# Protein abundance in wild-type rat RCS chondrosarcoma cells [1-560 of 3363]

RCS cells are a rat chondrocyte line derived from the Swarm chondrosarcoma. They keep producing cartilage matrix in culture. Here, untreated wild-type cells grown in serum-containing medium were lysed and their whole proteome was measured label-free.

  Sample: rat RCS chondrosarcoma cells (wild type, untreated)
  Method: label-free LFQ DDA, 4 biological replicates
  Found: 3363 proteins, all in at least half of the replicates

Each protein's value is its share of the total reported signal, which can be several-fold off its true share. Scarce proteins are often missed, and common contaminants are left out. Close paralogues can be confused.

Gene,Share (%),Found in
Eef1a1,2.5,4/4
Actb,2.1,4/4
Eef2,2,4/4
Hsp90ab1,2,4/4
Serpinh1,1.9,4/4
Hspa8,1.5,4/4
Hsp90b1,1.4,4/4
P4hb,1.3,4/4
Gapdh,1.2,4/4
Hspd1,1.1,4/4
Tuba1b,0.99,4/4
Hapln1,0.85,4/4
Acan,0.83,4/4
Hsp90aa1,0.82,4/4
Pdia3,0.8,4/4
Hspa5,0.74,4/4
Ldha,0.64,4/4
Tubb4b,0.63,4/4
Cltc,0.55,4/4
Vim,0.5,4/4
Atp5f1b,0.5,4/4
Ncl,0.48,4/4
Flnb,0.46,4/4
Eef1g,0.46,4/4
Papss2,0.45,4/4
Pkm,0.43,4/4
Calr,0.43,4/4
Fasn,0.43,4/4
Nme2,0.4,4/4
Npm1,0.4,4/4
Plec,0.39,4/4
Ywhae,0.38,4/4
Vcp,0.38,4/4
Ckap4,0.38,4/4
Nap1l1,0.37,4/4
Ppia,0.36,4/4
Anxa2,0.36,4/4
Rpl15,0.35,4/4
Flna,0.35,4/4
Rps27a/Uba52/Ubb/…,0.33,4/4
Cand1,0.32,4/4
Mdh2,0.32,4/4
Kpnb1,0.32,4/4
Slc25a5,0.31,4/4
Eef1d,0.3,4/4
Eif5a,0.3,4/4
Dync1h1,0.3,4/4
Rpl3,0.29,4/4
Snd1,0.28,4/4
Gdi2,0.28,4/4
Acta1/Actc1/Actg2/…,0.28,4/4
Eif4a1,0.27,4/4
Eno1,0.27,4/4
Rps2,0.27,4/4
Col2a1,0.27,4/4
Atic,0.26,4/4
Rrbp1,0.26,4/4
Rps4x,0.26,4/4
Atp5f1a,0.26,4/4
Fkbp9,0.26,4/4
Hspe1,0.26,4/4
Aldoa,0.26,4/4
H1f2,0.25,4/4
Rpl7,0.25,4/4
Cct2,0.25,4/4
Prdx1,0.24,4/4
Rpl4,0.24,4/4
Phb1,0.24,4/4
Shmt2,0.23,4/4
Pdia6,0.23,4/4
Pabpc1,0.23,4/4
Stip1,0.23,4/4
Actn4,0.23,4/4
Mybbp1a,0.23,4/4
Eef1b2,0.23,4/4
Rps3,0.22,4/4
Cad,0.22,4/4
Rplp1,0.22,4/4
Rps10,0.22,4/4
Lrrc59,0.21,4/4
Ywhaz,0.21,4/4
Ppa1,0.21,4/4
Rps13,0.21,4/4
Rpn1,0.21,4/4
Uggt1,0.21,4/4
Anxa1,0.21,4/4
Rps7,0.21,4/4
Eprs1,0.21,4/4
Rpl6,0.21,4/4
Phb2,0.21,4/4
Tkt,0.2,4/4
Ganab,0.2,4/4
Acly,0.2,4/4
Tpi1,0.2,4/4
Rplp0,0.2,4/4
Thbs1,0.19,4/4
Ube2n,0.19,4/4
Rpsa,0.19,4/4
Pgk1,0.19,4/4
Hspa9,0.19,4/4
Got2,0.19,4/4
Lrpprc,0.18,4/4
Gars1,0.18,4/4
Tln1,0.18,4/4
Rps19,0.18,4/4
Ptbp1,0.18,4/4
Cct8,0.18,4/4
Cct4,0.18,4/4
Hist1h2bl,0.18,4/4
Cct6a,0.18,4/4
Rack1,0.17,4/4
Pdia4,0.17,4/4
Fkbp10,0.17,4/4
Hnrnpk,0.17,4/4
Ddx5,0.17,4/4
Ahnak,0.17,4/4
Calu,0.17,4/4
Rps9,0.17,4/4
Usp5,0.16,4/4
Ugdh,0.16,4/4
Ahcy,0.16,4/4
Psmd2,0.16,4/4
Rpl10a,0.16,4/4
Myh9,0.16,4/4
Tcp1,0.16,4/4
Cct5,0.16,4/4
Hnrnpa2b1,0.16,4/4
Rps8,0.16,4/4
Cct7,0.16,4/4
Hnrnpu,0.15,4/4
Rps25,0.15,4/4
Ran/Rasl2-9,0.15,4/4
Gcn1,0.15,4/4
Rps16,0.15,4/4
Cfl1,0.15,4/4
Ddx3y,0.15,4/4
Cs,0.15,4/4
Rps18,0.15,4/4
Hnrnpm,0.15,4/4
Hspg2,0.15,4/4
Rbm3,0.15,4/4
Tpt1,0.14,4/4
Cse1l,0.14,4/4
Tubb5,0.14,4/4
Copa,0.14,4/4
H2ac18,0.14,4/4
Pgam1,0.14,4/4
Rpl31,0.14,4/4
Tpp2,0.14,4/4
Oat,0.14,4/4
Rps3a,0.13,4/4
Eif4g1,0.13,4/4
Mif,0.13,4/4
Slc25a3,0.13,4/4
Uba1,0.13,4/4
Xpo1,0.13,4/4
Hsph1,0.13,4/4
Rps17,0.13,4/4
Rps11,0.13,4/4
Rpl5,0.13,4/4
Canx,0.13,4/4
Eif3a,0.13,4/4
Col9a1,0.13,4/4
Taldo1,0.13,4/4
Hdlbp,0.13,4/4
Rpl8,0.12,4/4
Rpl18a,0.12,4/4
Gfpt1,0.12,4/4
Matn1,0.12,4/4
Hadha,0.12,4/4
Txn,0.12,4/4
Rps5,0.12,4/4
Cct3,0.12,4/4
Matr3,0.12,4/4
Ddx1,0.12,4/4
Anxa5,0.11,4/4
G3bp1,0.11,4/4
Rpl18,0.11,4/4
Rplp2,0.11,4/4
Ywhaq,0.11,4/4
Nid2,0.11,4/4
Rpn2,0.11,4/4
Arhgdia,0.11,4/4
Pa2g4,0.11,4/4
Rpl12,0.1,4/4
Rpl13,0.1,4/4
Ctsd,0.1,4/4
Mars1,0.1,4/4
Txndc5,0.1,4/4
Rcn1,0.1,4/4
Colgalt1,0.1,4/4
Rpl26,0.1,4/4
G6pdx,0.1,4/4
Pfn1,0.1,4/4
Ppib,0.1,4/4
Fkbp4,0.1,4/4
Rpl7a,0.1,4/4
Rpl11,0.1,4/4
Rpl23a,0.099,4/4
Hnrnpa0,0.099,4/4
Rpl28,0.099,4/4
Nedd4,0.099,4/4
Gpi,0.098,4/4
Set,0.098,4/4
Rpl27,0.098,4/4
Ddb1,0.097,4/4
Pcna,0.097,4/4
Tardbp,0.096,4/4
Sod1,0.096,4/4
Rpl35a,0.095,4/4
Iqgap1,0.095,4/4
Pcbp2,0.094,4/4
Papss1,0.093,4/4
Vars1,0.093,4/4
Kpna2,0.091,4/4
Hspa4,0.091,4/4
Rbbp7,0.09,4/4
Ola1,0.09,4/4
Ptges3,0.089,4/4
Rps15a,0.089,4/4
Eif3f,0.089,4/4
Plod3,0.089,4/4
Ipo5,0.088,4/4
LOC120103001,0.088,4/4
Gstk1,0.086,4/4
Copb1,0.086,4/4
Copg1,0.085,4/4
Col11a1,0.084,4/4
Rpl9,0.084,4/4
Mthfd1,0.084,4/4
Atp1a1,0.083,4/4
Syncrip,0.083,4/4
Hyou1,0.082,4/4
Sptan1,0.082,4/4
Trim28,0.082,4/4
Mfge8,0.082,4/4
Plod2,0.081,4/4
Hnrnpa1,0.081,4/4
Rpl14,0.08,4/4
Rtcb,0.08,4/4
Wdr1,0.079,4/4
Hnrnpf,0.077,4/4
Hnrnpab,0.077,4/4
Psmd11,0.077,4/4
Rps12,0.077,4/4
Xpo5,0.077,4/4
Iars1,0.077,4/4
Mdh1,0.077,4/4
Psmd1,0.077,4/4
Eif3b,0.077,4/4
Mcm3,0.076,4/4
Immt,0.076,4/4
Bzw1,0.076,4/4
Phgdh,0.076,4/4
Ppp2r1a,0.075,4/4
Glud1,0.075,4/4
Mcm7,0.075,4/4
Khsrp,0.074,4/4
Hmgb1,0.074,4/4
Arf4,0.073,4/4
Ywhab,0.073,4/4
Colgalt2,0.073,4/4
Upf1,0.072,4/4
Prpf8,0.072,4/4
Psmd13,0.072,4/4
Dars1,0.072,4/4
Sec31a,0.071,4/4
Ranbp1,0.071,4/4
Eif5b,0.071,4/4
Eif3m,0.071,4/4
Rps6,0.071,4/4
Mcm2,0.07,4/4
Rars1,0.07,4/4
Eif3l,0.069,4/4
Rpl23,0.069,4/4
Rpl13a,0.069,4/4
Mcm4,0.069,4/4
Lman2,0.067,4/4
Rcn2,0.067,4/4
Hnrnpd,0.067,4/4
Fh,0.067,4/4
Snrnp200,0.066,4/4
Rps14,0.066,4/4
Aldh2,0.065,4/4
Serbp1,0.065,4/4
Ddx39b,0.065,4/4
Acsl1,0.065,4/4
Lars1,0.064,4/4
Glrx3,0.064,4/4
Mcm6,0.064,4/4
Psmd7,0.064,4/4
Pak2,0.064,4/4
Prdx6,0.064,4/4
Rpl17,0.063,4/4
Rps24,0.063,4/4
Ap2b1,0.063,4/4
Aldh7a1,0.063,4/4
Rcn3,0.063,4/4
P3h2,0.063,4/4
Psma7,0.062,4/4
Ddost,0.062,4/4
Hapln4,0.062,3/4
Fat1,0.061,4/4
Aco1,0.061,4/4
Tfrc,0.061,4/4
Actr1b,0.06,4/4
Psmc4,0.06,4/4
Idh2,0.06,4/4
P4ha1,0.06,4/4
Rpl24,0.06,4/4
Lonp1,0.06,4/4
Psat1,0.059,4/4
Umps,0.059,4/4
Etfa,0.059,4/4
Ugp2,0.059,4/4
Rab1A,0.059,4/4
Arf5,0.059,4/4
Psmd6,0.059,4/4
Anp32b,0.058,4/4
Ppid,0.058,4/4
Vapa,0.058,4/4
Slc25a4,0.058,4/4
Hnrnpl,0.057,4/4
Rpl34,0.057,4/4
Tpm3,0.057,4/4
A0A0G2K8K0,0.057,4/4
Rpl21,0.057,4/4
Pgls,0.057,4/4
St13,0.056,4/4
Acat1,0.056,4/4
Fabp5,0.056,4/4
Eif3e,0.056,4/4
Psma1,0.056,4/4
Ahsa1,0.056,4/4
Lman1,0.056,4/4
Gaa,0.055,4/4
Tars1,0.055,4/4
Aco2,0.055,4/4
Nolc1,0.055,4/4
Thop1,0.055,4/4
Rab7a,0.055,4/4
Sptbn1,0.055,4/4
Eif2s3/Eif2s3y,0.055,4/4
Ppp1ca,0.055,4/4
Gfpt2,0.054,4/4
Naca,0.054,4/4
Atp5pd,0.054,4/4
Aars1,0.054,4/4
Blvrb,0.054,4/4
Park7,0.054,4/4
Cmpk1,0.054,4/4
Hint1,0.054,4/4
Susd5,0.053,4/4
Gart,0.053,4/4
H2afx,0.053,4/4
Impdh2,0.053,4/4
Tsn,0.053,4/4
Actr3,0.053,4/4
Vps35,0.052,4/4
Capg,0.052,4/4
Atp5pb,0.052,4/4
Msn,0.052,4/4
Hnrnpa3,0.052,4/4
Dstn,0.052,4/4
Crtap,0.051,4/4
Nudc,0.051,4/4
Prdx2,0.051,4/4
Caprin1,0.051,4/4
Psmd8,0.051,4/4
Atp2a2,0.051,4/4
Copb2,0.051,4/4
Eif3c,0.051,4/4
Pebp1,0.051,4/4
Dhx9,0.05,4/4
Cacybp,0.05,4/4
Gls,0.05,4/4
Dnaja2,0.05,4/4
Dctn2,0.05,4/4
Dhx15,0.05,4/4
Otub1,0.05,4/4
Me1,0.05,4/4
Eif4a3,0.049,4/4
H4c2,0.049,4/4
Arhgef1,0.049,4/4
C1qbp,0.049,4/4
Abcf2,0.049,4/4
Rps23,0.049,4/4
Yars1,0.048,4/4
Myl6,0.048,4/4
Pdcd6ip,0.048,4/4
Rpl19,0.048,4/4
Ciapin1,0.048,4/4
Prkcsh,0.048,4/4
Cnot1,0.048,4/4
Nsfl1c,0.047,4/4
Erp44,0.047,4/4
Psma5,0.047,4/4
Rnh1,0.047,4/4
Paics,0.047,4/4
Pygb,0.047,4/4
Psmd3,0.047,4/4
Gpd2,0.047,4/4
Dctn1,0.047,4/4
Psmc1,0.047,4/4
Hadhb,0.046,4/4
Strap,0.046,4/4
Ipo7,0.046,4/4
Gdi1,0.046,4/4
Tmpo,0.046,4/4
Gns,0.046,4/4
Tnpo2,0.046,4/4
Col9a3,0.046,4/4
Prelp,0.046,4/4
Nme1,0.046,4/4
Dnaja1,0.046,4/4
Prdx4,0.046,4/4
Dpp7,0.045,4/4
Gpc1,0.045,4/4
Rab10,0.045,4/4
Nomo1,0.045,4/4
Eftud2,0.045,4/4
Lmnb1,0.045,4/4
Gmps,0.045,4/4
Rpl27a,0.045,4/4
Nsun2,0.044,4/4
G6pc,0.044,4/4
Igf2r,0.044,4/4
Hars1,0.044,4/4
Sars1,0.044,4/4
Rad23b,0.044,4/4
Qars1,0.043,4/4
Mapre1,0.043,4/4
Hmgb2,0.043,4/4
Sf3b1,0.043,4/4
Gsn,0.043,4/4
Tpd52l2,0.043,4/4
Psmd5,0.043,4/4
Psmc3,0.043,4/4
Atp5po,0.043,4/4
Prmt1,0.042,4/4
Nmt1,0.042,4/4
Tufm,0.042,4/4
Niban2,0.042,4/4
Capn2,0.042,4/4
Psma6,0.042,4/4
Top1,0.041,4/4
Psmc2,0.041,4/4
Serpinb6,0.041,4/4
Ap1b1,0.041,4/4
Rap1b,0.041,4/4
Gnas,0.041,4/4
Dnm1l,0.041,4/4
Npepps,0.041,4/4
Rangap1,0.041,4/4
S100a11,0.041,4/4
Ipo9,0.04,4/4
Nap1l4,0.04,4/4
Srm,0.04,4/4
P4ha2,0.04,4/4
Lta4h,0.04,4/4
Atxn2l,0.04,4/4
Sec61a1,0.04,4/4
Tbc1d15,0.04,4/4
Btf3,0.04,4/4
Dpysl2,0.04,4/4
Plcd1,0.04,4/4
Ssb,0.039,4/4
Chd4,0.039,4/4
Prdx3,0.039,4/4
Gstp1,0.039,4/4
Tubb6,0.039,4/4
Fkbp1a,0.039,4/4
Rtraf,0.039,4/4
Nnt,0.039,4/4
H1-1,0.039,4/4
Ube2v1,0.038,4/4
Luc7l2,0.038,4/4
Api5,0.038,4/4
Nars1,0.038,4/4
Uba2,0.038,4/4
Rpl38,0.038,4/4
Cops2,0.038,4/4
Col11a2,0.038,4/4
Aarsd1,0.038,4/4
Sae1,0.038,4/4
Bcat1,0.038,4/4
Loxl3,0.037,4/4
Lap3,0.037,4/4
Psmc5,0.037,4/4
Psma2,0.037,4/4
Cox4i1,0.037,4/4
Minpp1,0.037,4/4
Rpl10,0.037,4/4
Cyp20a1,0.037,4/4
Arcn1,0.037,4/4
Manf,0.037,4/4
Dynll1,0.037,4/4
Arpc2,0.037,4/4
Rps21,0.037,4/4
Sparc,0.037,4/4
Vdac1,0.037,4/4
Nans,0.036,4/4
Nop2,0.036,4/4
Prdx5,0.036,4/4
Adss,0.036,4/4
Rtn4,0.036,4/4
Erp29,0.036,4/4
Aldh18a1,0.036,4/4
Srsf1,0.036,4/4
Suclg1,0.036,4/4
Gtf2i,0.036,4/4
Rps29,0.036,4/4
Ide,0.036,4/4
Idh3a,0.036,4/4
Erlin2,0.035,4/4
Kars1,0.035,4/4
Asns,0.035,4/4
Blmh,0.035,4/4
Ndufa4,0.035,4/4
Ak2,0.035,4/4
Psmb1,0.035,4/4
Letm1,0.035,4/4
Sdha,0.035,4/4
Eif2s1,0.035,4/4
Uqcrc2,0.035,4/4
Mdn1,0.035,4/4
Eif4h,0.034,4/4
Ruvbl1,0.034,4/4
Ywhag,0.034,4/4
Pgd,0.034,4/4
Rbbp4,0.034,4/4
Plod1,0.034,4/4
Ddx18,0.034,4/4
Bcap31,0.034,4/4
Mki67,0.034,4/4
Srsf2,0.033,4/4
Srsf3,0.033,4/4
Ogdh,0.033,4/4
Ranbp2,0.033,4/4
Eif3d,0.033,4/4
Rps28,0.033,4/4
U2af2,0.033,4/4
Ap2a1,0.033,4/4
A0A0G2JY07,0.033,4/4
Atp6v1c1,0.033,4/4
Pycr2,0.033,4/4
Rpl22,0.033,4/4
Calm3/Calm2/Calm1,0.033,4/4
Suclg2,0.033,4/4
Rpl22l2,0.033,4/4
Stk26,0.033,4/4
Ddx21,0.033,4/4
Aprt,0.033,4/4
Ybx1,0.033,4/4
Ehd1,0.033,4/4
Map4,0.032,4/4
Fus,0.032,4/4
Psmd12,0.032,4/4
Elavl1,0.032,4/4
Septin2,0.032,4/4

Alongside translation factors, chaperones and cytoskeletal proteins, the cartilage matrix components aggrecan (Acan) and hyaluronan and proteoglycan link protein 1 (Hapln1) rank among the most abundant proteins. The collagen chaperone Serpinh1 (HSP47) and the sulfate-activating enzyme Papss2 also rank highly, reflecting active proteoglycan and collagen synthesis. ER chaperones such as endoplasmin, BiP and protein disulfide-isomerase are also prominent, consistent with a secretory cell.